alh-5 (Aldehyde dehydrogenase), Caenorhabditis elegans

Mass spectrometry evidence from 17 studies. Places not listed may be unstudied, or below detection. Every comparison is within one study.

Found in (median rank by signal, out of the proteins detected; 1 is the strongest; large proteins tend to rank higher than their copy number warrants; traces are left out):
- whole animal [#1000 of 5000 (3 studies, 990 to 2300)]
- dauer larva [#970 of 3100 (1 study)]
- young adult [#1700 of 5200 (2 studies, 1100 to 2200)]
- whole body [#1900 of 5100 (5 studies, 440 to 3300)]
- whole organism [#1900 of 4500 (4 studies, 1200 to 2500)]
- larva [#2300 of 3300 (1 study)]

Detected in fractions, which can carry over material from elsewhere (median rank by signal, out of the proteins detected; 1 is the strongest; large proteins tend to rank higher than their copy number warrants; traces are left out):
- whole-animal lysate, soluble fraction [#460 of 4000 (1 study)]
- whole-animal lysate, insoluble fraction [#470 of 2700 (1 study)]

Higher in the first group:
- added Sip1 vs no added chaperone [insoluble fraction of lysate from non-synchronized hsp-17 deletion Caenorhabditis elegans heated at 37 °C]: 1.5-fold (n=4)
- metformin (100 mM) vs untreated, in wild-type worms [whole wild-type Caenorhabditis elegans worms grown on E. coli]: 1.6-fold (n=3)

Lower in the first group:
- L3 larvae (exiting dauer) vs dauer larvae [whole daf-2(e1370) mutant Caenorhabditis elegans larvae]: 9.5-fold (n=3)
- day 6 vs day 0, wild type [insoluble protein aggregates from Caenorhabditis elegans]: 2.1-fold (n=3)
- ufd-3 mutant vs wild type [whole Caenorhabditis elegans worms]: 1.8-fold (n=3)
- day 15 vs day 1 of adulthood, wild type [whole adult C. elegans worms]: 510-fold (n=4)
- cisplatin (300 ug/ml, 6 h) vs untreated, in sek-1 mutants [1-day-old adult Caenorhabditis elegans sek-1 mutant worms]: 1.5-fold (n=4)